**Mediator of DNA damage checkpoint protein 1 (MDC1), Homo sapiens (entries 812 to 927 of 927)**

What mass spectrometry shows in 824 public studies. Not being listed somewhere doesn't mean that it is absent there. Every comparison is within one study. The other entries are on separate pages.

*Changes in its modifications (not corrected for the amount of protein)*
S513 phosphorylation (Q14676): ionizing irradiation vs untreated, urea lysis [human U2OS osteosarcoma cells]: 13-fold higher (n=3)
S513 phosphorylation (Q14676): ionizing irradiation vs untreated, RNA-Bee lysis [human U2OS osteosarcoma cells]: 11-fold higher (n=3)
S516 phosphorylation (Q14676): cisplatin for 24 h vs untreated, V5-CT45 cells [human OVCAR5 ovarian cancer cells]: quantified only in CT45 cisplatin 24h (n=4)
S544 phosphorylation (Q14676): 10% serum (10 min) vs untreated [human HaCaT cells]: 8.6-fold higher (n=4)
S544 phosphorylation (Q14676): cisplatin for 24 h vs untreated, V5-CT45 cells [human OVCAR5 ovarian cancer cells]: 2-fold lower (n=4)
S598 phosphorylation (Q14676): copanlisib (24 h) vs vehicle control (24 h) [human pancreatic ductal adenocarcinoma cells]: 1.7-fold lower (n=3)
S780 phosphorylation (Q14676): 10% serum (10 min) vs untreated [human HaCaT cells]: 4.5-fold lower (n=4)
S780 phosphorylation (Q14676): cisplatin for 24 h vs untreated, V5-CT45 cells [human OVCAR5 ovarian cancer cells]: 3.9-fold lower (n=4)
S780 phosphorylation (Q14676): vvDD-IL2 vaccinia virus infection vs mock [human PANC-1 pancreatic carcinoma cells]: 1.4-fold lower (n=4)
S780 phosphorylation (Q14676): USP7 inhibitor (2 h) vs untreated [human retinal pigment epithelial cells]: 1.4-fold lower (n=3)
S780 phosphorylation (Q14676): USP7 inhibitor (4 h) vs untreated [human retinal pigment epithelial cells]: 1.6-fold lower (n=2)
S780 phosphorylation (Q14676): okadaic acid vs untreated [human retinal pigment epithelial cells]: 1.3-fold lower (n=3)
S780 phosphorylation (Q14676): DYRK1A(WT)-SFB overexpression vs parental [human RPE-1 retinal pigment epithelial cells]: 1.4-fold lower (n=4)
S780 phosphorylation (Q14676): kinase-dead DYRK1A(K188R)-SFB vs wild-type DYRK1A-SFB overexpression [human RPE-1 retinal pigment epithelial cells]: 1.4-fold higher (n=4)
S780 phosphorylation (Q14676): LB-100 (4 µM, 12 h) vs untreated [human SW-480 colorectal adenocarcinoma cells]: 1.9-fold lower (n=4)
S780 phosphorylation (Q14676): ionizing irradiation vs untreated, urea lysis [human U2OS osteosarcoma cells]: 2.2-fold lower (n=3)
S780 phosphorylation (Q14676): ionizing irradiation vs untreated, RNA-Bee lysis [human U2OS osteosarcoma cells]: 2.3-fold lower (n=3)
S793 phosphorylation (Q14676): DYRK1A(WT)-SFB overexpression vs parental [human RPE-1 retinal pigment epithelial cells]: 1.6-fold lower (n=4)
S793 phosphorylation (Q14676): kinase-dead DYRK1A(K188R)-SFB vs wild-type DYRK1A-SFB overexpression [human RPE-1 retinal pigment epithelial cells]: 1.5-fold higher (n=4)
S874 phosphorylation (Q14676): vvDD-IL2 vaccinia virus infection vs mock [human PANC-1 pancreatic carcinoma cells]: 1.8-fold higher (n=4)
S882 phosphorylation (Q14676): DYRK1B-SFB overexpression (doxycycline, 36 h) vs DYRK1B control line [human RPE1 epithelial cells]: 1.5-fold lower (n=2)
S882 phosphorylation (Q14676): 10 µM ALGERNON (72 h) vs untreated [human U251 glioblastoma cells]: 1.5-fold lower (n=4)
S955 phosphorylation (Q14676): CT45 siRNA vs control siRNA, untreated [human 59M ovarian cancer cells]: 2.6-fold higher (n=4)
S955 phosphorylation (Q14676): CT45 siRNA vs control siRNA, carboplatin [human 59M ovarian cancer cells]: 1.9-fold higher (n=4)
S955 phosphorylation (Q14676): MRTX1257 (72 h) vs DMSO [human NCI-H358 lung cancer cells]: 1.9-fold lower (n=4)
S955 phosphorylation (Q14676): tamoxifen-resistant (TAMR) vs parental, both serum-starved and unstimulated [human MCF7 breast cancer cells]: 9.1-fold higher (n=3)
S955 phosphorylation (Q14676): vvDD-IL2 vaccinia virus infection vs mock [human PANC-1 pancreatic carcinoma cells]: 1.8-fold higher (n=4)
S955 phosphorylation (Q14676): USP7 inhibitor (4 h) vs untreated [human retinal pigment epithelial cells]: 1.5-fold higher (n=2)
S955 phosphorylation (Q14676): 8 days vs 0 min of differentiation [human pluripotent stem cells differentiating into cerebral organoids]: 1.4-fold lower (n=4)
S955 phosphorylation (Q14676): MRTX1257 (72 h) vs DMSO [human SW837 colorectal cancer cells]: 1.4-fold lower (n=4)
S964 phosphorylation (Q14676): DYRK1B-SFB overexpression (doxycycline, 36 h) vs DYRK1B control line [human RPE1 epithelial cells]: 1.3-fold lower (n=2)
S995 phosphorylation (Q14676): 30 min anti-IgM stimulation vs unstimulated, both with DMSO solvent [human BL-2 Burkitt lymphoma cells]: 1.4-fold lower (n=2)
S995 phosphorylation (Q14676): 10% serum (10 min) vs untreated [human ML-1 cells]: 1.6-fold lower (n=4)
S995 phosphorylation (Q14676): cisplatin for 24 h vs untreated, V5-CT45 cells [human OVCAR5 ovarian cancer cells]: 2.2-fold higher (n=4)
S995 phosphorylation (Q14676): DYRK1B-SFB overexpression (doxycycline, 36 h) vs DYRK1B control line [human RPE1 epithelial cells]: 1.7-fold lower (n=2)
S998 phosphorylation (Q14676): CT45 siRNA vs control siRNA, untreated [human 59M ovarian cancer cells]: 5.1-fold higher (n=4)
S998 phosphorylation (Q14676): CT45 siRNA vs control siRNA, carboplatin [human 59M ovarian cancer cells]: 2.6-fold higher (n=4)
S998 phosphorylation (Q14676): MRTX1257 (24 h) vs DMSO [human NCI-H358 lung cancer cells]: 2.1-fold lower (n=4)
S998 phosphorylation (Q14676): PIM3 overexpression vs control [human liver cancer cells]: 1.7-fold higher (n=3)
S998 phosphorylation (Q14676): 10% serum (10 min) vs untreated [human ML-1 cells]: 1.6-fold lower (n=4)
S998 phosphorylation (Q14676): cisplatin for 24 h vs untreated, V5-CT45 cells [human OVCAR5 ovarian cancer cells]: 1.6-fold higher (n=4)
S998 phosphorylation (Q14676): 8 days vs 0 min of differentiation [human pluripotent stem cells differentiating into cerebral organoids]: 1.8-fold lower (n=4)
T1157 phosphorylation (Q14676): orthochromatic stage vs polychromatophilic stage [FACS-sorted erythroid cells from in vitro differentiation of human CD34+ hematopoietic stem and progenitor cells]: 4.2-fold higher (n=4)
T1157 phosphorylation (Q14676): cisplatin for 24 h vs untreated, V5-CT45 cells [human OVCAR5 ovarian cancer cells]: 1.5-fold higher (n=4)
T1157 phosphorylation (Q14676): copanlisib plus subasumstat (24 h) vs vehicle control (24 h) [human pancreatic ductal adenocarcinoma cells]: 1.5-fold higher (n=3)
T1280 phosphorylation (Q14676): 10% serum (10 min) vs untreated [human DLD-1 cells]: 4.4-fold higher (n=4)
T1280 phosphorylation (Q14676): 4 days vs 0 min of differentiation [human pluripotent stem cells differentiating into cerebral organoids]: 1.9-fold higher (n=4)
T1280 phosphorylation (Q14676): 8 days vs 0 min of differentiation [human pluripotent stem cells differentiating into cerebral organoids]: 1.6-fold higher (n=4)
T1302 phosphorylation (Q14676): 4 days vs 0 min of differentiation [human pluripotent stem cells differentiating into cerebral organoids]: 1.4-fold higher (n=4)
T1302 phosphorylation (Q14676): 8 days vs 0 min of differentiation [human pluripotent stem cells differentiating into cerebral organoids]: 1.6-fold higher (n=4)
T1343 phosphorylation (Q14676): 10% serum (10 min) vs untreated [human ML-1 cells]: 55-fold higher (n=4)
T1343 phosphorylation (Q14676): 10 µM ALGERNON (72 h) vs untreated [human U251 glioblastoma cells]: 2.1-fold higher (n=4)
T1403 phosphorylation (Q14676): cisplatin for 24 h vs untreated, V5-CT45 cells [human OVCAR5 ovarian cancer cells]: 1.7-fold higher (n=4)
T1403 phosphorylation (Q14676): vvDD-IL2 vaccinia virus infection vs mock [human PANC-1 pancreatic carcinoma cells]: 1.4-fold lower (n=4)
T1403 phosphorylation (Q14676): LB-100 (4 µM, 12 h) vs untreated [human SW-480 colorectal adenocarcinoma cells]: 2-fold higher (n=4)
T1406 phosphorylation (Q14676): vvDD-IL2 vaccinia virus infection vs mock [human PANC-1 pancreatic carcinoma cells]: 1.4-fold lower (n=4)
T1406 phosphorylation (Q14676): copanlisib (24 h) vs vehicle control (24 h) [human pancreatic ductal adenocarcinoma cells]: 1.8-fold lower (n=3)
T1406 phosphorylation (Q14676): copanlisib plus subasumstat (24 h) vs vehicle control (24 h) [human pancreatic ductal adenocarcinoma cells]: 2-fold lower (n=3)
T1425 phosphorylation (Q14676): 10% serum (10 min) vs untreated [human cardiac myocytes (HCM) in culture]: 2.2-fold higher (n=4)
T1425 phosphorylation (Q14676): okadaic acid vs untreated [human retinal pigment epithelial cells]: 1.4-fold lower (n=3)
T1425 phosphorylation (Q14676): DYRK1A(WT)-SFB overexpression vs parental [human RPE-1 retinal pigment epithelial cells]: 2.9-fold lower (n=4)
T1425 phosphorylation (Q14676): kinase-dead DYRK1A(K188R)-SFB vs wild-type DYRK1A-SFB overexpression [human RPE-1 retinal pigment epithelial cells]: 2.6-fold higher (n=4)
T1425 phosphorylation (Q14676): insulin (10 nM, 15 min) vs unstimulated [human SH-SY5Y neuroblastoma cells, serum-starved for 4 h]: 2-fold higher (n=5)
T1466 phosphorylation (Q14676): DYRK1B-SFB overexpression (doxycycline, 36 h) vs DYRK1B control line [human RPE1 epithelial cells]: 4.1-fold lower (n=2)
T1485 phosphorylation (Q14676): additional 10% serum (10 min) vs untreated [human SU-DHL-4 cells]: 51-fold lower (n=4)
T1548 phosphorylation (Q14676): 10% serum (10 min) vs untreated [human cardiac myocytes (HCM) in culture]: 1.6-fold higher (n=4)
T1548 phosphorylation (Q14676): DYRK1B-SFB overexpression (doxycycline, 36 h) vs DYRK1B control line [human RPE1 epithelial cells]: 1.7-fold lower (n=2)
T1567 phosphorylation (Q14676): cisplatin for 24 h vs untreated, V5-CT45 cells [human OVCAR5 ovarian cancer cells]: 2-fold lower (n=4)
T157 phosphorylation (Q14676): copanlisib (24 h) vs vehicle control (24 h) [human pancreatic ductal adenocarcinoma cells]: 3.5-fold lower (n=3)
T157 phosphorylation (Q14676): copanlisib plus subasumstat (24 h) vs vehicle control (24 h) [human pancreatic ductal adenocarcinoma cells]: 3.8-fold lower (n=3)
T1589 phosphorylation (Q14676): HBSS starvation (1 h) vs fed DMEM [human A549 cells]: 2.2-fold lower (n=6)
T1589 phosphorylation (Q14676): 30 min anti-IgM stimulation vs unstimulated, both with DMSO solvent [human BL-2 Burkitt lymphoma cells]: 2.2-fold lower (n=2)
T1589 phosphorylation (Q14676): MRTX1257 (72 h) vs DMSO [human NCI-H358 lung cancer cells]: 1.4-fold lower (n=4)
T1589 phosphorylation (Q14676): DYRK1B-SFB overexpression (doxycycline, 36 h) vs DYRK1B control line [human RPE1 epithelial cells]: 1.5-fold higher (n=2)
T1608 phosphorylation (Q14676): 500 nM HSND80 (24 h) vs DMSO [human MDA-MB-231 breast cancer cells]: 1.9-fold higher (n=4)
T1608 phosphorylation (Q14676): cisplatin for 24 h vs untreated, V5-CT45 cells [human OVCAR5 ovarian cancer cells]: 1.7-fold higher (n=4)
T1608 phosphorylation (Q14676): 8 days vs 0 min of differentiation [human pluripotent stem cells differentiating into cerebral organoids]: 1.6-fold higher (n=4)
T1630 phosphorylation (Q14676): 10% serum (10 min) vs untreated [human cardiac myocytes (HCM) in culture]: 4.4-fold higher (n=4)
T1630 phosphorylation (Q14676): 10% serum (10 min) vs untreated [human DLD-1 cells]: 1.7-fold higher (n=4)
T1630 phosphorylation (Q14676): cisplatin for 24 h vs untreated, V5 control cells [human OVCAR5 ovarian cancer cells]: 2-fold higher (n=4)
T1630 phosphorylation (Q14676): cisplatin for 24 h vs untreated, V5-CT45 cells [human OVCAR5 ovarian cancer cells]: 2.4-fold higher (n=4)
T1649 phosphorylation (Q14676): 10% serum (10 min) vs untreated [human cardiac myocytes (HCM) in culture]: 2.8-fold higher (n=4)
T1671 phosphorylation (Q14676): 10% serum (10 min) vs untreated [human cardiac myocytes (HCM) in culture]: 6.1-fold lower (n=4)
T1671 phosphorylation (Q14676): Salmonella infection (30 min) vs uninfected [human HCT116 cells]: 1.6-fold higher (n=3)
T1671 phosphorylation (Q14676): Salmonella infection for 2 h vs 30 min [human HCT116 cells]: 2.1-fold lower (n=3)
T1671 phosphorylation (Q14676): cisplatin for 24 h vs untreated, V5 control cells [human OVCAR5 ovarian cancer cells]: 2-fold lower (n=4)
T1671 phosphorylation (Q14676): cisplatin for 24 h vs untreated, V5-CT45 cells [human OVCAR5 ovarian cancer cells]: 2.8-fold lower (n=4)
T1800 phosphorylation (Q14676): 30 min anti-IgM stimulation vs unstimulated, both with DMSO solvent [human BL-2 Burkitt lymphoma cells]: 2.4-fold lower (n=2)
T1800 phosphorylation (Q14676): MRTX1257 (72 h) vs DMSO [human NCI-H358 lung cancer cells]: 1.5-fold lower (n=4)
T1800 phosphorylation (Q14676): MRTX1257 (24 h) vs DMSO [human MIA PaCa-2 pancreatic cancer cells]: 1.6-fold lower (n=4)
T1800 phosphorylation (Q14676): LB-100 (4 µM, 12 h) vs untreated [human SW-480 colorectal adenocarcinoma cells]: 2.3-fold higher (n=4)
T301 phosphorylation (Q14676): CT45 siRNA vs control siRNA, untreated [human 59M ovarian cancer cells]: 3.1-fold higher (n=4)
T301 phosphorylation (Q14676): activation for 6 h vs unstimulated [human Jurkat T cells]: 1.7-fold higher (n=3)
T301 phosphorylation (Q14676): ionizing irradiation vs untreated, RNA-Bee lysis [human U2OS osteosarcoma cells]: 3.4-fold higher (n=3)
T331 phosphorylation (Q14676): 10% serum (10 min) vs untreated [human DLD-1 cells]: 17-fold higher (n=4)
T331 phosphorylation (Q14676): activation for 6 h vs unstimulated [human Jurkat T cells]: 1.8-fold lower (n=3)
T331 phosphorylation (Q14676): cisplatin for 24 h vs untreated, V5 control cells [human OVCAR5 ovarian cancer cells]: 2.6-fold higher (n=4)
T331 phosphorylation (Q14676): cisplatin for 24 h vs untreated, V5-CT45 cells [human OVCAR5 ovarian cancer cells]: 3.9-fold higher (n=4)
T341 phosphorylation (Q14676): 10% serum (10 min) vs untreated [human HaCaT cells]: 8.6-fold higher (n=4)
T378 phosphorylation (Q14676): CT45 siRNA vs control siRNA, untreated [human 59M ovarian cancer cells]: 2.1-fold higher (n=4)
T378 phosphorylation (Q14676): cisplatin for 24 h vs untreated, V5 control cells [human OVCAR5 ovarian cancer cells]: 3.1-fold higher (n=4)
T378 phosphorylation (Q14676): cisplatin for 24 h vs untreated, V5-CT45 cells [human OVCAR5 ovarian cancer cells]: 4.1-fold higher (n=4)
T378 phosphorylation (Q14676): additional 10% serum (10 min) vs untreated [human SU-DHL-4 cells]: 260-fold higher (n=4)
T404 phosphorylation (Q14676): MRTX1257 (72 h) vs DMSO [human SW837 colorectal cancer cells]: 1.4-fold higher (n=4)
T448 phosphorylation (Q14676): CT45 siRNA vs control siRNA, untreated [human 59M ovarian cancer cells]: 2.2-fold higher (n=4)
T455 phosphorylation (Q14676): activation for 6 h vs unstimulated [human Jurkat T cells]: 2.9-fold higher (n=3)
T455 phosphorylation (Q14676): USP7 inhibitor (2 h) vs untreated [human retinal pigment epithelial cells]: 1.3-fold lower (n=3)
T455 phosphorylation (Q14676): USP7 inhibitor (4 h) vs untreated [human retinal pigment epithelial cells]: 1.6-fold lower (n=2)
T455 phosphorylation (Q14676): okadaic acid vs untreated [human retinal pigment epithelial cells]: 1.6-fold lower (n=3)
T455 phosphorylation (Q14676): ionizing irradiation vs untreated, RNA-Bee lysis [human U2OS osteosarcoma cells]: 1.8-fold lower (n=3)
T652 phosphorylation (Q14676): DYRK1A(WT)-SFB overexpression vs parental [human RPE-1 retinal pigment epithelial cells]: 1.8-fold lower (n=4)
T652 phosphorylation (Q14676): kinase-dead DYRK1A(K188R)-SFB vs wild-type DYRK1A-SFB overexpression [human RPE-1 retinal pigment epithelial cells]: 1.7-fold higher (n=4)
T654 phosphorylation (Q14676): 10% serum (10 min) vs untreated [human DLD-1 cells]: 19-fold higher (n=4)
T659 phosphorylation (Q14676): 10% serum (10 min) vs untreated [human ML-1 cells]: 23-fold lower (n=4)
T659 phosphorylation (Q14676): ionizing irradiation vs untreated, urea lysis [human U2OS osteosarcoma cells]: 27-fold higher (n=3)
T659 phosphorylation (Q14676): ionizing irradiation vs untreated, RNA-Bee lysis [human U2OS osteosarcoma cells]: 28-fold higher (n=3)